**Nelfcd, Negative elongation factor D, Mus musculus**

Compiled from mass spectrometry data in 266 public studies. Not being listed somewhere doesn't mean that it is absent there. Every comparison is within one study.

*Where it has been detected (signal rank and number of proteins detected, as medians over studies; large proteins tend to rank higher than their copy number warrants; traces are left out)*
marginal zone B cells — rank 590 of 4900 (1 study)
splenic marginal zone B cells — rank 590 of 4900 (1 study)
B16-F10 cells — rank 1700 of 7400 (1 study)
activated B cells — rank 2000 of 7800 (2 studies, 1300 to 2700)
spleen B cells — rank 1800 of 5900 (2 studies, 1600 to 2000)
spermatocytes — rank 2000 of 7000 (1 study)
spermatogonia — rank 1900 of 5900 (2 studies, 1400 to 2300)
embryo head — rank 2100 of 7400 (1 study)
γδT17 cells — rank 2000 of 6100 (1 study)
N9 microglia — rank 2100 of 6300 (1 study)
lymph node T cells — rank 2300 of 7000 (1 study)
bone marrow neutrophils — rank 1700 of 4000 (3 studies, 1200 to 2600)
B cells — rank 2300 of 6800 (2 studies, 2100 to 2500)
neuroblastoma tumor — rank 2600 of 8200 (2 studies, 2500 to 2700)
MH22a cells — rank 2300 of 6300 (1 study)
blood progenitor cells — rank 2600 of 8300 (1 study)
glomeruli — rank 2900 of 9700 (1 study)
mini-oocytes — rank 2300 of 6000 (1 study)
somites — rank 2600 of 7500 (1 study)
round spermatids — rank 2300 of 6100 (2 studies)
embryo — rank 2300 of 5700 (1 study)
Hoxb8 progenitor cells — rank 2100 of 4800 (1 study)
anterior presomitic mesoderm — rank 2600 of 7500 (1 study)
NSC-34 cells — rank 2400 of 6300 (1 study)
spleen — rank 2700 of 7800 (8 studies, middle half 2200 to 3200)
Th2 cells — rank 2600 of 7200 (2 studies, 1800 to 3300)
bEnd.3 cells — rank 2200 of 5300 (2 studies, 1900 to 2600)
head — rank 2400 of 5800 (1 study)
cytotoxic T cells — rank 2500 of 6600 (5 studies, 2400 to 3500)
thymus — rank 2800 of 7900 (2 studies, 2400 to 3200)
intestinal organoids — rank 2300 of 5300 (2 studies, 1600 to 3100)
hepatoma cells — rank 3000 of 8600 (1 study)
preosteoclasts — rank 2400 of 5600 (1 study)
AML cells — rank 2400 of 5600 (1 study)
hematopoietic progenitor cells — rank 2700 of 6600 (1 study)
Hoxb8-derived neutrophils — rank 2000 of 3900 (1 study)
LLC cells — rank 2400 of 5500 (1 study)
posterior presomitic mesoderm — rank 2800 of 7400 (1 study)
testis — rank 2800 of 7200 (5 studies, 2100 to 3800)
Th17 cells — rank 2300 of 4600 (2 studies, 2100 to 2500)
activated CD4+ T cells — rank 2200 of 4400 (1 study)
T cells — rank 2600 of 6100 (3 studies, 2600 to 2900)
neocortex — rank 2400 of 5100 (1 study)
microglia — rank 2700 of 6300 (7 studies, 2100 to 4200)
blastocyst — rank 2200 of 4200 (1 study)
NIH-3T3 cells — rank 2800 of 6800 (3 studies, 2400 to 3300)
CD4+ T cells — rank 2900 of 7100 (7 studies, 990 to 4600)
CD8+ T cells — rank 2900 of 6800 (10 studies, middle half 2500 to 3200)
gastruloids — rank 2500 of 5000 (1 study)
bone marrow pro/pre-B cells — rank 2300 of 4200 (1 study)
spinal cord macrophages — rank 3300 of 8400 (1 study)
neural retina — rank 2900 of 6200 (2 studies, 2800 to 2900)
embryonic cerebral cortex — rank 2800 of 6200 (2 studies, 2800 to 2900)
muscle stem cells — rank 2800 of 5900 (2 studies, 2700 to 2900)
LM3 cells — rank 2800 of 5800 (1 study)
CGR8 cells — rank 2800 of 6000 (1 study)
bone marrow — rank 3200 of 7600 (2 studies, 2300 to 4100)
kidney medullary cells — rank 2400 of 4200 (1 study)
retinal progenitor cells — rank 2600 of 4700 (1 study)
colon epithelial cells — rank 3100 of 6800 (3 studies, 2700 to 3200)
T-cell blasts — rank 2400 of 4100 (1 study)
cortical GFP-negative cells — rank 2100 of 3200 (1 study)
KPK cells — rank 2300 of 3700 (1 study)
large intestine — rank 3300 of 7300 (1 study)
KP-1 cells — rank 2300 of 3600 (1 study)
embryonic stem cells — rank 2800 of 5300 (19 studies, middle half 2300 to 2900)
MutuDC cells — rank 3100 of 6400 (1 study)
embryonic fibroblasts — rank 3200 of 6800 (14 studies, middle half 2800 to 4200)
immortalized macrophages — rank 2700 of 4900 (1 study)
blood myeloid cells — rank 3000 of 6000 (1 study)
paw skin — rank 3300 of 6900 (2 studies, 2600 to 4000)
Ba/F3 cells — rank 2900 of 5300 (2 studies, 2500 to 3200)
podocytes — rank 3400 of 7400 (1 study)
lung — rank 3500 of 7900 (7 studies, 2200 to 5100)
pancreatic islets — rank 3100 of 5900 (5 studies, 1200 to 3300)
cortical astrocytes — rank 3200 of 6500 (1 study)
Neuro-2a cells — rank 3400 of 7200 (2 studies, 2100 to 4700)
fibroblasts — rank 3200 of 6400 (2 studies, 2300 to 4100)
preCFU-E bone marrow progenitors — rank 2700 of 4400 (1 study)
liver endothelial cells — rank 2600 of 4100 (1 study)
lung tumor — rank 2900 of 5000 (2 studies, 2700 to 3100)
fetal liver HSPCs — rank 2500 of 3800 (1 study)
CLU177 cells — rank 2600 of 4100 (1 study)
naive CD4+ T cells — rank 2700 of 4200 (2 studies, 2500 to 2800)
dorsal root ganglion — rank 3900 of 8800 (2 studies, 3400 to 4400)
astrocytes — rank 3400 of 6800 (2 studies, 3200 to 3700)
retina — rank 3100 of 5400 (6 studies, 2500 to 3400)
liver sinusoidal endothelial cells — rank 3300 of 6500 (1 study)
diaphragm — rank 3300 of 6100 (1 study)
pluripotent stem cells — rank 3500 of 7000 (1 study)
preMegE bone marrow progenitors — rank 2800 of 4200 (1 study)
lineage-negative bone marrow cells — rank 2700 of 4000 (1 study)
iKras PDAC cells — rank 3100 of 5100 (1 study)
naive CD8+ T cells — rank 2800 of 4300 (1 study)
C2C12 cells — rank 3400 of 6100 (2 studies, 3200 to 3500)
kidney glomerulus — rank 4000 of 8800 (1 study)
small intestine — rank 3600 of 6900 (1 study)
peritoneal macrophages — rank 3600 of 6800 (1 study)
intestine — rank 3900 of 7800 (2 studies, 3700 to 4000)
ovary — rank 3600 of 6900 (2 studies, 3500 to 3800)
lung adenocarcinoma cells — rank 3300 of 5500 (1 study)
GT1-7 cells — rank 2800 of 4200 (1 study)
IMG microglial cells — rank 3900 of 7700 (2 studies, 3500 to 4300)
bone marrow-derived macrophages — rank 3500 of 6300 (5 studies, 2500 to 3700)
stomach — rank 3900 of 7700 (3 studies, 3100 to 5100)
nucleus pulposus — rank 2900 of 4300 (1 study)
mIMCD3 cells — rank 3300 of 5400 (1 study)
BMA3.1A7 cells — rank 3300 of 5500 (1 study)
activated splenocytes — rank 3200 of 5000 (1 study)
kidney — rank 3700 of 6700 (8 studies, middle half 2900 to 4600)
lung fibroblasts — rank 3800 of 7100 (1 study)
liver — rank 3800 of 7000 (21 studies, middle half 3400 to 4800)
hippocampus — rank 3800 of 7000 (4 studies, 2600 to 4700)
colon epithelium (Mus musculus with Citrobacter rodentium) — rank 3600 of 6300 (1 study)
spinal cord neural stem cells — rank 3400 of 5400 (1 study)
cancer-associated fibroblasts — rank 3400 of 5500 (1 study)
colon — rank 4400 of 8800 (3 studies, 3100 to 4700)
subcutaneous white adipose tissue — rank 3600 of 6100 (3 studies, 3100 to 4500)
cortical neurons (Mus musculus with West Nile virus) — rank 3300 of 4800 (1 study)
immortalized bone marrow-derived macrophages — rank 3500 of 5700 (2 studies, 3100 to 3900)
hepatocytes — rank 3900 of 7100 (2 studies, 3600 to 4300)
B16 cells — rank 3500 of 5600 (1 study)
spinal cord stem cell cultures — rank 4100 of 7700 (1 study)
cerebral cortex — rank 4000 of 7100 (2 studies, 3500 to 4500)
brown adipose tissue — rank 3900 of 6600 (2 studies, 3000 to 4900)
gonadal adipose tissue — rank 3900 of 6400 (1 study)
RAW264.7 cells — rank 3600 of 5500 (2 studies, 3100 to 4100)
BV-2 cells — rank 4100 of 7100 (2 studies, 4000 to 4100)
cerebellum — rank 3900 of 6300 (2 studies, 3300 to 4400)
E0771 cells — rank 3800 of 6000 (1 study)
ileum — rank 3800 of 6100 (1 study)
subcutaneous adipose tissue — rank 4600 of 8700 (1 study)
forearm bone — rank 3900 of 6400 (1 study)
proximal colon — rank 3800 of 5900 (1 study)
intestinal epithelial cells — rank 4200 of 7300 (1 study)
distal colon — rank 3800 of 6000 (1 study)
J774A.1 cells — rank 3800 of 5900 (1 study)
pancreas — rank 4300 of 7400 (2 studies, 4000 to 4500)
cardiac outflow tract — rank 3900 of 6200 (1 study)
splenic red pulp macrophages — rank 4000 of 6400 (1 study)
bone marrow inflammatory monocytes — rank 4100 of 6700 (1 study)
visceral adipose tissue — rank 4800 of 8700 (1 study)
skin fibroblasts — rank 3700 of 5400 (1 study)
skeletal muscle — rank 4500 of 7500 (2 studies, 4000 to 4900)
brain endothelial cells — rank 4100 of 6400 (2 studies, 3300 to 4900)
primary myoblasts — rank 4000 of 6000 (1 study)
cultured microglia — rank 4400 of 7000 (1 study)
MIN6 cells — rank 4800 of 8300 (1 study)
forebrain — rank 4600 of 7600 (1 study)
thoracic aorta — rank 4700 of 7900 (1 study)
cortex — rank 4300 of 6700 (1 study)
pelvis — rank 4200 of 6100 (1 study)
mast cells — rank 4400 of 6600 (1 study)
primary neurons — rank 5200 of 9200 (1 study)
Hepa 1-6 cells — rank 4800 of 7800 (1 study)
gonadal white adipocytes — rank 5000 of 7600 (1 study)
ML-1 cells — rank 4700 of 7000 (1 study)
brain — rank 5200 of 7800 (5 studies, 4100 to 6300)

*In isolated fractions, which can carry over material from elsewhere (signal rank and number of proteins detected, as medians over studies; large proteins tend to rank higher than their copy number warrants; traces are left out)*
retina photoreceptor segments, photoreceptor segments — rank 190 of 3000 (1 study)
retina outer nuclear layer, outer nuclear layer — rank 300 of 3200 (1 study)
embryonic stem cells, chromatin — rank 720 of 5700 (2 studies, 440 to 1000)
early differentiated embryonic stem cells, chromatin — rank 990 of 4200 (1 study)
bone marrow, cytoplasm — rank 2000 of 7300 (1 study)

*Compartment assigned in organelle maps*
cytoplasm — liver

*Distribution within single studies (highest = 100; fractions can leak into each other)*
microglia 100, BV-2 cells 24, cultured microglia 16
hippocampus 100, cerebellum 68, cerebral cortex 41
spleen 100, bone marrow 89, lung 79, liver 74, down to brain 37
paw skin 100, dorsal spinal cord 45, dorsal root ganglion 43, sciatic nerve 18

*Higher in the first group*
rapamycin vs no rapamycin, both with anti-IgM + anti-CD40 + IL-4 — primary B cells from mouse lymph nodes, activated in culture — 1.7-fold (n=3)
blastocyst vs full-grown oocyte — blastocysts from C57BL/6J female x PWK/PhJ male mice, cultured in vitro from 8-cell embryos vs full-grown oocytes of C57BL/6J female mice — quantified only in Blastocyst (n=2)
Ant2 knockout vs wild type — CD8 T cells from spleen of mice — quantified only in Ant2 knockout (n=5)
day 3 vs day 0 of reprogramming, wild-type — mouse embryonic fibroblasts and early iPSC colonies during reprogramming with Yamanaka factors — 1.8-fold (n=3)
4F mini-oocytes (day 21) vs in vivo fully grown oocytes — oocyte-like cells (mini-oocytes) induced in culture from mouse embryonic stem cells vs fully grown oocytes collected from ovaries of mice — 7.8-fold (n=3)
8F mini-oocytes (day 21) vs in vivo fully grown oocytes — oocyte-like cells (mini-oocytes) induced in culture from mouse embryonic stem cells vs fully grown oocytes collected from ovaries of mice — 7.2-fold (n=3)
beta-cell Atg7 knockout vs littermate control — islets of Langerhans from young adult mice — 1.9-fold (n=3)

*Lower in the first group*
Compound 27 Elovl1 inhibitor (5 days) vs vehicle — cytoplasmic fraction of bone marrow cells from INR leukemic mice co-cultured with bone marrow endothelial cells — 1.6-fold (n=3)
4 weeks vs 1 week of age — brain of C57BL/6J mice — 1.8-fold (n=9)
serum/LIF steady state vs 2iL ground state — mouse E14Tg2a embryonic stem cells — 1.6-fold (n=3)
2iL to serum/LIF for 3 days vs 2iL — mouse E14Tg2a embryonic stem cells — 1.5-fold (n=3)
Pam3CSK4 (100 ng/mL, 6 h) vs untreated — immortalized bone-marrow-derived macrophages from mice — 6.3-fold (n=3)
Pam3CSK4 priming then transfected Kdo2-lipid A vs untreated — immortalized bone-marrow-derived macrophages from mice — 1.7-fold (n=3)
4 weeks vs 1 week of age — kidney of C57BL/6J mice — 1.7-fold (n=10)
IL-4 vs untreated — cultured primary mouse mast cells — 1.6-fold (n=4)
postnatal day 5 vs day 2 — oocytes isolated from mouse ovaries — 1.5-fold (n=6)
rod-specific Vhl knockout vs control — outer nuclear layer of retinas from 2.5-month-old mice — 2-fold (n=6)
14-week-old vs 4-week-old females — sciatic nerve of C57BL/6J mice — 1.5-fold (n=3)

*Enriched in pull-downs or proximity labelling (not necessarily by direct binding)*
NET RNA probe pull-down vs FLUC RNA probe pull-down — lysates of differentiated mouse CAD cells — 2.4-fold (n=4)
5' cap ssRNA vs 5' hydroxyl ssRNA — nucleic acid affinity pull-downs from lysates of mouse RAW 264.7 macrophages — quantified only in ssRNA-CAP (n=4)
5' cap0 ssRNA vs 5' hydroxyl ssRNA — nucleic acid affinity pull-downs from lysates of mouse RAW 264.7 macrophages — quantified only in ssRNA-CAP0 (n=4)
5' cap1 ssRNA vs 5' hydroxyl ssRNA — nucleic acid affinity pull-downs from lysates of mouse RAW 264.7 macrophages — quantified only in ssRNA-CAP1 (n=4)

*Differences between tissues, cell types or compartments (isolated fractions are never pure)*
kidney vs brain — Mus musculus — 1.4-fold higher (n=2)
liver vs brain — Mus musculus — 1.3-fold higher (n=2)
nucleus vs cytosol — mouse neural stem cells — 1.6-fold lower (n=4)
outer nuclear layer vs photoreceptor segments, in control mice — Mus musculus — 2-fold lower (n=6)